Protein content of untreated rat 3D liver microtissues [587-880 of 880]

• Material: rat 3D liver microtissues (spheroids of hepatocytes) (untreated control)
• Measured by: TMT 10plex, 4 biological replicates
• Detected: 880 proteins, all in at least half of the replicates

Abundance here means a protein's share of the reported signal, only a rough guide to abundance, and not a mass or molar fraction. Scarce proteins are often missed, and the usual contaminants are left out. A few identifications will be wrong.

Ssb: 220 ppm; Slc25a1: 220 ppm; Idh3B: 220 ppm; Nit1: 210 ppm; Apoh: 210 ppm; Pgls: 210 ppm; LOC100360491: 210 ppm; Rpl18a: 210 ppm; Anpep: 210 ppm; Nqo1: 210 ppm; Cyp2c24: 210 ppm; Cand1: 210 ppm.
Rpl36l3: 210 ppm; Psmd4: 210 ppm; Rpl35l1: 210 ppm; Cnpy2: 210 ppm; Lgals3: 210 ppm; Abhd14b: 210 ppm; Itih3: 210 ppm; Gldc: 210 ppm; Ganab: 200 ppm; Pah: 200 ppm; Cct3: 200 ppm; Cald1: 200 ppm.
Ap1g1: 200 ppm; MHC class I RT1.Aw3 protein (Q31266): 200 ppm; Ptbp1: 200 ppm; Lrpprc: 200 ppm; Nherf1: 200 ppm; S100a6: 200 ppm; rCG_63270: 200 ppm; Eif3j: 200 ppm; Nono: 200 ppm; Slc25a11: 190 ppm; Arpc5: 190 ppm; Psmb10: 190 ppm.
Ugt1a2: 190 ppm; Rpl38l1: 190 ppm; Sacm1l: 190 ppm; Acp2: 190 ppm; Cap1: 190 ppm; Rpl24: 190 ppm; Psma6: 190 ppm; Pabpc1: 190 ppm; Qars1: 190 ppm; Pym1: 190 ppm; Ndufs4: 190 ppm; Txnl1: 190 ppm.
Nedd4: 180 ppm; Dpysl2: 180 ppm; Ttr: 180 ppm; Trim28: 180 ppm; Hsdl2: 180 ppm; Gusb: 180 ppm; Rab2a: 180 ppm; Dhtkd1: 180 ppm; Sgta: 180 ppm; Sult1a1: 180 ppm; Ugt2b35: 180 ppm; Xpo1: 180 ppm.
Oat: 180 ppm; Cyp2c23: 180 ppm; Tpm4: 180 ppm; Pgk2: 180 ppm; Ndufv3: 170 ppm; Edf1: 170 ppm; Fdx1: 170 ppm; Tes: 170 ppm; Paics: 170 ppm; Hal: 170 ppm; Tecr: 170 ppm; Sdhb: 170 ppm.
Pcca: 170 ppm; Gdi1: 170 ppm; Reep5: 170 ppm; Fdxr: 170 ppm; Eif1a: 170 ppm; Kdr: 170 ppm; Acss2: 160 ppm; Cpq: 160 ppm; Rpl34: 160 ppm; Chchd3: 160 ppm; Nans: 160 ppm; Hmga1: 160 ppm.
LOC100911564: 160 ppm; Ybx3: 160 ppm; Aass: 160 ppm; Ddx39b: 160 ppm; LOC100363782: 160 ppm; Aldh1a7: 160 ppm; Emc1: 160 ppm; Acaa1a: 160 ppm; Fubp3: 160 ppm; Sec61a1: 160 ppm; Cndp2: 160 ppm; Snrpa: 150 ppm.
Grpel1: 150 ppm; Copg1: 150 ppm; Ssbp1: 150 ppm; Ssr4: 150 ppm; Ftcd: 150 ppm; Tmx1: 150 ppm; Fbl: 150 ppm; Agxt2: 150 ppm; Copb1: 150 ppm; Psmc6: 150 ppm; Ppcs: 150 ppm; Cd2ap: 150 ppm.
Ugt2b10: 150 ppm; Ndufv2: 150 ppm; Anxa13: 150 ppm; Ube2n: 150 ppm; Raly: 150 ppm; Rab14: 150 ppm; Ncln: 150 ppm; S100a10: 150 ppm; Gstp1: 150 ppm; U2surp: 150 ppm; Dbt: 140 ppm; Galk1: 140 ppm.
Hibadh: 140 ppm; Fdps: 140 ppm; Flii: 140 ppm; Asns: 140 ppm; Uso1: 140 ppm; Stat3: 140 ppm; Psmd11: 140 ppm; Elavl1: 140 ppm; Xdh: 140 ppm; Myo1c: 140 ppm; Tmed9: 140 ppm; Gnb4: 140 ppm.
Esd: 140 ppm; Arl8b: 140 ppm; As3mt: 140 ppm; Flot2: 140 ppm; Actr1a: 130 ppm; Ces1e: 130 ppm; Rps23: 130 ppm; Coq8a: 130 ppm; Arfgap2: 130 ppm; Pigr: 130 ppm; Gcdh: 130 ppm; Ces2a: 130 ppm.
Npepps: 130 ppm; Agmat: 130 ppm; Dnm3: 130 ppm; Tomm70: 130 ppm; Atp6v1e1: 130 ppm; Sars: 130 ppm; Stbd1: 130 ppm; Thbs1: 130 ppm; Msra: 130 ppm; Nsdhl: 130 ppm; Cyp2b2: 120 ppm; Ptpn11: 120 ppm.
Gas2: 120 ppm; Tmpo: 120 ppm; Mat1a: 120 ppm; Nop56: 120 ppm; Mtx2: 120 ppm; LOC103690005: 120 ppm; Matr3: 120 ppm; Bbox1: 120 ppm; Gckr: 120 ppm; Poldip2: 120 ppm; Usp14: 120 ppm; Snrnp70: 120 ppm.
Dync1i2: 120 ppm; Acox2: 120 ppm; Ube2l3: 120 ppm; Bzw1: 120 ppm; Slc16a1: 120 ppm; RGD1310159: 120 ppm; Col18a1: 120 ppm; Hspb1: 120 ppm; Sec22b: 110 ppm; Tpd52l2: 110 ppm; Eif4a3: 110 ppm; Rhoc: 110 ppm.
Gstt3: 110 ppm; F5: 110 ppm; Eif4b: 110 ppm; Arpc3: 110 ppm; Psmb9: 110 ppm; Ergic3: 110 ppm; Rbmx: 110 ppm; Slc27a2: 110 ppm; Pmm2: 110 ppm; Lactb2: 110 ppm; Hdhd3: 110 ppm; Prg4: 110 ppm.
Wars1: 110 ppm; Iscu: 110 ppm; Gng12: 110 ppm; Apoa5: 110 ppm; Ndufa9: 110 ppm; Entpd5: 100 ppm; Tmem109: 100 ppm; Serbp1: 100 ppm; Mapre1: 100 ppm; Gars1: 100 ppm; LOC120093247: 100 ppm; Ppidl1: 100 ppm.
Aifm1: 100 ppm; Adpgk: 100 ppm; Nop58: 100 ppm; Ndufs3: 100 ppm; Pnp: 100 ppm; Gulo: 100 ppm; LOC108351936: 100 ppm; Cyp2c12: 99 ppm; Nln: 99 ppm; Cpne3: 99 ppm; Hnrnpa3: 98 ppm; Sqor: 98 ppm.
Ctnna1: 98 ppm; Aimp2: 97 ppm; Dync1h1: 97 ppm; Set: 96 ppm; Naa15: 96 ppm; Adh4: 95 ppm; AHNAK 1 (Q38PG1): 95 ppm; Ola1: 95 ppm; Dad1: 94 ppm; Tmem205: 94 ppm; Pdlim7: 94 ppm; LOC100360316: 94 ppm.
Apob: 94 ppm; Acta2: 93 ppm; Serpinf2: 92 ppm; Mars: 92 ppm; Plin3: 92 ppm; Clta: 91 ppm; Hsd17b12: 91 ppm; Prdx2: 90 ppm; Ethe1: 90 ppm; Pex14: 89 ppm; Itgb1: 89 ppm; LOC100361492: 89 ppm.
Ubxn1: 88 ppm; Pebp1: 88 ppm; UGT1: 88 ppm; Uncharacterized protein (F1M265): 87 ppm; Xylb: 87 ppm; Sept7: 87 ppm; Mcu: 87 ppm; Farsb: 87 ppm; Nhlrc2: 87 ppm; Spcs2: 87 ppm; Pacsin2: 87 ppm; Txndc5: 87 ppm.
Eif3g: 86 ppm; Glyat: 86 ppm; Eci2: 86 ppm; Csad: 85 ppm; Slc2a2: 84 ppm; Igtp: 84 ppm; Ndufb4: 83 ppm; St6gal1: 83 ppm; Psmc5: 83 ppm; Abcf1: 83 ppm; Psmc4: 83 ppm; Eif3e: 82 ppm.
Comtd1: 82 ppm; Psma4: 82 ppm; Slc25a24: 82 ppm; Lypla1: 80 ppm; Pccb: 80 ppm; Khdrbs1: 80 ppm; Serpinb9: 80 ppm; Capza1: 80 ppm; Psmd6: 80 ppm; Mmut: 79 ppm; Slc27a5: 79 ppm; Pls3: 79 ppm.
Cdc42: 78 ppm; Rbpms: 77 ppm; Vars1: 77 ppm; Ezr: 77 ppm; Vps35: 77 ppm; Hsd17b11: 77 ppm; Rdh16: 77 ppm; Saa4: 76 ppm; Psma5: 76 ppm; Mccc1: 75 ppm; Atic: 74 ppm; Syncrip: 73 ppm.
Nme1: 71 ppm; Ces1f: 70 ppm; Tmem33: 70 ppm; Pmpcb: 67 ppm; Cpox: 67 ppm; Cyp2b1: 15 ppm.